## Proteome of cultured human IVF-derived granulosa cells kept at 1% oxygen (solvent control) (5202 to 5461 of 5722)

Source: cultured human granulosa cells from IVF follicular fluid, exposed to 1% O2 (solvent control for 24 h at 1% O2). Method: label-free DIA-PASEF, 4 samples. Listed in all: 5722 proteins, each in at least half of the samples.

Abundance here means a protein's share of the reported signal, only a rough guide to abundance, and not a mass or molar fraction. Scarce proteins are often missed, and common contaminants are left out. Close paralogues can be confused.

| gene | name | abundance (ppm) |
| --- | --- | --- |
| MEN1 | Menin | 12 |
| IL36RN | Interleukin-36 receptor antagonist protein | 12 |
| CAMK1 | Calcium/calmodulin-dependent protein kinase type 1 | 12 |
| RBM45 | RNA-binding protein 45 | 12 |
| SLC20A2 | Sodium-dependent phosphate transporter 2 | 12 |
| RBM3 | RNA-binding protein 3 | 12 |
| WLS | Protein wntless homolog | 12 |
| CNOT11 | CCR4-NOT transcription complex subunit 11 | 12 |
| PALS1 | Protein PALS1 | 12 |
| ACTR6 | Actin-related protein 6 | 12 |
| ZER1 | Protein zer-1 homolog | 12 |
| GIGYF1 | GRB10-interacting GYF protein 1 | 12 |
| SMARCAL1 | SWI/SNF-related matrix-associated actin-dependent regulator of chromatin subfamily A-like protein 1 | 12 |
| TMA16 | Translation machinery-associated protein 16 | 12 |
| NIPSNAP3A | Protein NipSnap homolog 3A | 12 |
| NEDD4 | E3 ubiquitin-protein ligase NEDD4 | 12 |
| SEPTIN4 | Septin-4 | 12 |
| TRAPPC9 | Trafficking protein particle complex subunit 9 | 12 |
| WDR47 | WD repeat-containing protein 47 | 12 |
| TGFBRAP1 | Transforming growth factor-beta receptor-associated protein 1 | 12 |
| NPY1R | Neuropeptide Y receptor type 1 | 12 |
| CALHM5 | Calcium homeostasis modulator protein 5 | 12 |
| ANAPC10 | Anaphase-promoting complex subunit 10 | 12 |
| SMAD1 | Mothers against decapentaplegic homolog 1 | 12 |
| CWC22 | Pre-mRNA-splicing factor CWC22 homolog | 11 |
| PDF | Peptide deformylase, mitochondrial | 11 |
| TRIM27 | Zinc finger protein RFP | 11 |
| TOE1 | Target of EGR1 protein 1 | 11 |
| SP2 | Transcription factor Sp2 | 11 |
| ZNF148 | Zinc finger protein 148 | 11 |
| LCMT2 | tRNA wybutosine-synthesizing protein 4 | 11 |
| CBLB | E3 ubiquitin-protein ligase CBL-B | 11 |
| MSL1 | Male-specific lethal 1 homolog | 11 |
| UBR3 | E3 ubiquitin-protein ligase UBR3 | 11 |
| RSRC2 | Arginine/serine-rich coiled-coil protein 2 | 11 |
| NDOR1 | NADPH-dependent diflavin oxidoreductase 1 | 11 |
| TUBGCP6 | Gamma-tubulin complex component 6 | 11 |
| ZNF830 | Zinc finger protein 830 | 11 |
| CUTC | Copper homeostasis protein cutC homolog | 11 |
| ING3 | Inhibitor of growth protein 3 | 11 |
| MED26 | Mediator of RNA polymerase II transcription subunit 26 | 11 |
| FAM76B | Protein FAM76B | 11 |
| UBQLN1 | Ubiquilin-1 | 11 |
| NCOA6 | Nuclear receptor coactivator 6 | 11 |
| AQP2 | Aquaporin-2 | 11 |
| DICER1 | Endoribonuclease Dicer | 11 |
| COL3A1 | Collagen alpha-1(III) chain | 11 |
| LRP8 | Low-density lipoprotein receptor-related protein 8 | 11 |
| ELL | RNA polymerase II elongation factor ELL | 11 |
| NRCAM | Neuronal cell adhesion molecule | 11 |
| AFTPH | Aftiphilin | 11 |
| TAX1BP1 | Tax1-binding protein 1 | 11 |
| DPP8 | Dipeptidyl peptidase 8 | 11 |
| GFM2 | Ribosome-releasing factor 2, mitochondrial | 11 |
| EDEM2 | ER degradation-enhancing alpha-mannosidase-like protein 2 | 11 |
| EPB41L5 | Band 4.1-like protein 5 | 11 |
| NME4 | Nucleoside diphosphate kinase, mitochondrial | 11 |
| APCS | Serum amyloid P-component | 11 |
| ANAPC5 | Anaphase-promoting complex subunit 5 | 11 |
| FBXL17 | F-box/LRR-repeat protein 17 | 11 |
| F10 | Coagulation factor X | 11 |
| DTWD1 | tRNA-uridine aminocarboxypropyltransferase 1 | 11 |
| RNASEH2C | Ribonuclease H2 subunit C | 11 |
| ZGPAT | Zinc finger CCCH-type with G patch domain-containing protein | 11 |
| NOL12 | Nucleolar protein 12 | 11 |
| ORC3 | Origin recognition complex subunit 3 | 11 |
| ARHGEF10 | Rho guanine nucleotide exchange factor 10 | 11 |
| ZBTB7A | Zinc finger and BTB domain-containing protein 7A | 11 |
| PIP5K1A | Phosphatidylinositol 4-phosphate 5-kinase type-1 alpha | 11 |
| GTPBP2 | GTP-binding protein 2 | 11 |
| SYT7 | Synaptotagmin-7 | 11 |
| TMEM256 | Transmembrane protein 256 | 11 |
| MORC3 | MORC family CW-type zinc finger protein 3 | 11 |
| ZBTB21 | Zinc finger and BTB domain-containing protein 21 | 11 |
| FPGT | Fucose-1-phosphate guanylyltransferase | 11 |
| SEPTIN5 | Septin-5 | 11 |
| RASA2 | Ras GTPase-activating protein 2 | 11 |
| RCHY1 | RING finger and CHY zinc finger domain-containing protein 1 | 11 |
| TCF20 | Transcription factor 20 | 11 |
| TMEM70 | Transmembrane protein 70, mitochondrial | 11 |
| C4BPA | C4b-binding protein alpha chain | 11 |
| IFT122 | Intraflagellar transport protein 122 homolog | 11 |
| PARP10 | Protein mono-ADP-ribosyltransferase PARP10 | 11 |
| PDLIM3 | PDZ and LIM domain protein 3 | 11 |
| POLR3B | DNA-directed RNA polymerase III subunit RPC2 | 11 |
| PTAR1 | Protein prenyltransferase alpha subunit repeat-containing protein 1 | 11 |
| PAG1 | Phosphoprotein associated with glycosphingolipid-enriched microdomains 1 | 11 |
| UNC13B | Protein unc-13 homolog B | 11 |
| SRBD1 | S1 RNA-binding domain-containing protein 1 | 11 |
| SYVN1 | E3 ubiquitin-protein ligase synoviolin | 11 |
| AGPAT4 | 1-acyl-sn-glycerol-3-phosphate acyltransferase delta | 11 |
| KBTBD4 | Kelch repeat and BTB domain-containing protein 4 | 11 |
| RGPD1/RGPD2 | RANBP2-like and GRIP domain-containing protein 1 | 11 |
| TSPAN14 | Tetraspanin-14 | 11 |
| HDAC7 | Histone deacetylase 7 | 11 |
| MBD4 | Methyl-CpG-binding domain protein 4 | 11 |
| SHB | SH2 domain-containing adapter protein B | 11 |
| ABL1 | Tyrosine-protein kinase ABL1 | 11 |
| KATNB1 | Katanin p80 WD40 repeat-containing subunit B1 | 11 |
| B3GALT6 | Beta-1,3-galactosyltransferase 6 | 11 |
| RAB30 | Ras-related protein Rab-30 | 11 |
| INTS14 | Integrator complex subunit 14 | 11 |
| SMC2 | Structural maintenance of chromosomes protein 2 | 11 |
| MUC5B | Mucin-5B | 11 |
| ZNF292 | Zinc finger protein 292 | 11 |
| NBEA | Neurobeachin | 11 |
| UBP1 | Upstream-binding protein 1 | 11 |
| MICAL3 | [F-actin]-monooxygenase MICAL3 | 11 |
| POMT1 | Protein O-mannosyl-transferase 1 | 11 |
| PAXIP1 | PAX-interacting protein 1 | 10 |
| TDRD3 | Tudor domain-containing protein 3 | 10 |
| RPA2 | Replication protein A 32 kDa subunit | 10 |
| IL1A | Interleukin-1 alpha | 10 |
| CENPV | Centromere protein V | 10 |
| ITFG1 | T-cell immunomodulatory protein | 10 |
| ZCCHC3 | Zinc finger CCHC domain-containing protein 3 | 10 |
| PDCD2 | Programmed cell death protein 2 | 10 |
| PLBD1 | Phospholipase B-like 1 | 10 |
| UBE2J2 | Ubiquitin-conjugating enzyme E2 J2 | 10 |
| PRKAR1B | cAMP-dependent protein kinase type I-beta regulatory subunit | 10 |
| WASF3 | Actin-binding protein WASF3 | 10 |
| TRIM22 | E3 ubiquitin-protein ligase TRIM22 | 10 |
| PARG | Poly(ADP-ribose) glycohydrolase | 10 |
| RASAL1 | RasGAP-activating-like protein 1 | 10 |
| FAM117B | Protein FAM117B | 10 |
| RRM1 | Ribonucleoside-diphosphate reductase large subunit | 10 |
| MRPS18A | Large ribosomal subunit protein mL66 | 10 |
| DNMBP | Dynamin-binding protein | 10 |
| AGT | Angiotensinogen | 10 |
| FBXL15 | F-box/LRR-repeat protein 15 | 10 |
| RCCD1 | RCC1 domain-containing protein 1 | 10 |
| KAT8 | Histone acetyltransferase KAT8 | 10 |
| ADAMTS1 | A disintegrin and metalloproteinase with thrombospondin motifs 1 | 10 |
| CBLL1 | E3 ubiquitin-protein ligase Hakai | 10 |
| TRIM2 | Tripartite motif-containing protein 2 | 10 |
| IFIT1 | Antiviral innate immune response effector IFIT1 | 10 |
| NCF1B/NCF1 | Putative neutrophil cytosol factor 1B | 10 |
| L3MBTL3 | Lethal(3)malignant brain tumor-like protein 3 | 10 |
| JUN | Transcription factor Jun | 10 |
| STX2 | Syntaxin-2 | 10 |
| ENPP1 | Ectonucleotide pyrophosphatase/phosphodiesterase family member 1 | 10 |
| TMEM87B | Transmembrane protein 87B | 10 |
| HECTD4 | Probable E3 ubiquitin-protein ligase HECTD4 | 10 |
| AMN1 | Protein AMN1 homolog | 10 |
| COQ8A | Atypical kinase COQ8A, mitochondrial | 10 |
| NFATC4 | Nuclear factor of activated T-cells, cytoplasmic 4 | 10 |
| SAP30 | Histone deacetylase complex subunit SAP30 | 10 |
| HCK | Tyrosine-protein kinase HCK | 10 |
| CST2 | Cystatin-SA | 9.9 |
| COMMD2 | COMM domain-containing protein 2 | 9.9 |
| C1orf50 | Uncharacterized protein C1orf50 | 9.9 |
| ARHGEF28 | Rho guanine nucleotide exchange factor 28 | 9.9 |
| FRMD5 | FERM domain-containing protein 5 | 9.9 |
| MIDEAS | Mitotic deacetylase-associated SANT domain protein | 9.9 |
| HMCES | Abasic site processing protein HMCES | 9.9 |
| MTMR3 | Phosphatidylinositol-3,5-bisphosphate 3-phosphatase MTMR3 | 9.9 |
| FARS2 | Phenylalanine--tRNA ligase, mitochondrial | 9.8 |
| MBD3 | Methyl-CpG-binding domain protein 3 | 9.8 |
| PIBF1 | Progesterone-induced-blocking factor 1 | 9.8 |
| EOGT | EGF domain-specific O-linked N-acetylglucosamine transferase | 9.8 |
| BLOC1S4 | Biogenesis of lysosome-related organelles complex 1 subunit 4 | 9.8 |
| HERC2 | E3 ubiquitin-protein ligase HERC2 | 9.8 |
| TMEM231 | Transmembrane protein 231 | 9.8 |
| DCAF10 | DDB1- and CUL4-associated factor 10 | 9.8 |
| HPS5 | BLOC-2 complex member HPS5 | 9.7 |
| FBXW9 | F-box/WD repeat-containing protein 9 | 9.7 |
| ARHGAP21 | Rho GTPase-activating protein 21 | 9.7 |
| ATAD2B | ATPase family AAA domain-containing protein 2B | 9.7 |
| GATC | Glutamyl-tRNA(Gln) amidotransferase subunit C, mitochondrial | 9.7 |
| SLC35F6 | Solute carrier family 35 member F6 | 9.7 |
| SMC4 | Structural maintenance of chromosomes protein 4 | 9.7 |
| NXN | Nucleoredoxin | 9.7 |
| SOAT1 | Sterol O-acyltransferase 1 | 9.6 |
| ZBTB38 | Zinc finger and BTB domain-containing protein 38 | 9.6 |
| RNASEH2B | Ribonuclease H2 subunit B | 9.5 |
| PRKD1 | Serine/threonine-protein kinase D1 | 9.5 |
| C1R | Complement C1r subcomponent | 9.5 |
| CDK17 | Cyclin-dependent kinase 17 | 9.5 |
| TADA3 | Transcriptional adapter 3 | 9.5 |
| SYNE1 | Nesprin-1 | 9.5 |
| WNK3 | Serine/threonine-protein kinase WNK3 | 9.5 |
| PEX16 | Peroxisomal membrane protein PEX16 | 9.4 |
| SHOC2 | Leucine-rich repeat protein SHOC-2 | 9.4 |
| PARP12 | Protein mono-ADP-ribosyltransferase PARP12 | 9.4 |
| PRNP | Major prion protein | 9.4 |
| CDK12 | Cyclin-dependent kinase 12 | 9.4 |
| LRRC1 | Leucine-rich repeat-containing protein 1 | 9.4 |
| RB1CC1 | RB1-inducible coiled-coil protein 1 | 9.4 |
| GADD45GIP1 | Large ribosomal subunit protein mL64 | 9.3 |
| AP4M1 | AP-4 complex subunit mu-1 | 9.3 |
| PPIE | Peptidyl-prolyl cis-trans isomerase E | 9.3 |
| RALBP1 | RalA-binding protein 1 | 9.3 |
| TLR2 | Toll-like receptor 2 | 9.3 |
| ISCU | Iron-sulfur cluster assembly enzyme ISCU | 9.3 |
| LRRC42 | Leucine-rich repeat-containing protein 42 | 9.2 |
| AHR | Aryl hydrocarbon receptor | 9.2 |
| FARP2 | FERM, ARHGEF and pleckstrin domain-containing protein 2 | 9.2 |
| DCP1A | mRNA-decapping enzyme 1A | 9.2 |
| RPP40 | Ribonuclease P protein subunit p40 | 9.2 |
| WWC2 | Protein WWC2 | 9.2 |
| SFSWAP | Splicing factor, suppressor of white-apricot homolog | 9.2 |
| TMPRSS11E | Transmembrane protease serine 11E | 9.2 |
| ARHGEF11 | Rho guanine nucleotide exchange factor 11 | 9.1 |
| TAF4 | Transcription initiation factor TFIID subunit 4 | 9.1 |
| LAMB1 | Laminin subunit beta-1 | 9.1 |
| SPAST | Spastin | 9.1 |
| INO80 | Chromatin-remodeling ATPase INO80 | 9.1 |
| ZFC3H1 | Zinc finger C3H1 domain-containing protein | 9.1 |
| FOXJ3 | Forkhead box protein J3 | 9.1 |
| DNTTIP1 | Deoxynucleotidyltransferase terminal-interacting protein 1 | 9 |
| RAPGEF6 | Rap guanine nucleotide exchange factor 6 | 9 |
| POU2F1 | POU domain, class 2, transcription factor 1 | 9 |
| COA7 | Cytochrome c oxidase assembly factor 7 | 9 |
| TIMP2 | Metalloproteinase inhibitor 2 | 9 |
| HEATR5A | HEAT repeat-containing protein 5A | 9 |
| RAB24 | Ras-related protein Rab-24 | 9 |
| TYW1B/TYW1 | S-adenosyl-L-methionine-dependent tRNA 4-demethylwyosine synthase TYW1B | 9 |
| KIAA1217 | Sickle tail protein homolog | 8.9 |
| PNPLA4 | Patatin-like phospholipase domain-containing protein 4 | 8.9 |
| PINX1 | PIN2/TERF1-interacting telomerase inhibitor 1 | 8.9 |
| CAAP1 | Caspase activity and apoptosis inhibitor 1 | 8.8 |
| C19orf25 | UPF0449 protein C19orf25 | 8.8 |
| SIN3B | Paired amphipathic helix protein Sin3b | 8.8 |
| BAZ1A | Bromodomain adjacent to zinc finger domain protein 1A | 8.8 |
| ZNF622 | Cytoplasmic 60S subunit biogenesis factor ZNF622 | 8.7 |
| THAP11 | THAP domain-containing protein 11 | 8.7 |
| SCAF1 | Splicing factor, arginine/serine-rich 19 | 8.7 |
| COIL | Coilin | 8.7 |
| FAM118B | Protein FAM118B | 8.7 |
| SEC14L4 | SEC14-like protein 4 | 8.7 |
| ADCK5 | Uncharacterized aarF domain-containing protein kinase 5 | 8.7 |
| TOP3B | DNA topoisomerase 3-beta-1 | 8.7 |
| LPXN | Leupaxin | 8.6 |
| TRPM4 | Transient receptor potential cation channel subfamily M member 4 | 8.6 |
| LAMA1 | Laminin subunit alpha-1 | 8.6 |
| MRPL32 | Large ribosomal subunit protein bL32m | 8.6 |
| IQGAP2 | Ras GTPase-activating-like protein IQGAP2 | 8.6 |
| SPP2 | Secreted phosphoprotein 24 | 8.6 |
| CNOT8 | CCR4-NOT transcription complex subunit 8 | 8.6 |
| INTS12 | Integrator complex subunit 12 | 8.6 |
| BORCS8 | BLOC-1-related complex subunit 8 | 8.5 |
| SDR16C5 | Epidermal retinol dehydrogenase 2 | 8.5 |
| NOL8 | Nucleolar protein 8 | 8.5 |
| MROH1 | Maestro heat-like repeat-containing protein family member 1 | 8.5 |
| C1orf43 | Protein C1orf43 | 8.5 |
| CCDC88A | Girdin | 8.5 |
| CEP350 | Centrosome-associated protein 350 | 8.5 |
| RECK | Reversion-inducing cysteine-rich protein with Kazal motifs | 8.5 |
| GDAP2 | Ganglioside-induced differentiation-associated protein 2 | 8.5 |
| SMYD2 | N-lysine methyltransferase SMYD2 | 8.5 |
| SDHAF4 | Succinate dehydrogenase assembly factor 4, mitochondrial | 8.4 |
| TAF6 | Transcription initiation factor TFIID subunit 6 | 8.4 |
| SLC12A9 | Solute carrier family 12 member 9 | 8.4 |
| ENPP4 | Bis(5'-adenosyl)-triphosphatase ENPP4 | 8.4 |
| LZTR1 | Leucine-zipper-like transcriptional regulator 1 | 8.4 |
| LRRC8D | Volume-regulated anion channel subunit LRRC8D | 8.3 |
| KLHDC2 | Kelch domain-containing protein 2 | 8.3 |
| PLSCR3 | Phospholipid scramblase 3 | 8.3 |
| KRIT1 | Krev interaction trapped protein 1 | 8.2 |
| FOXO3 | Forkhead box protein O3 | 8.2 |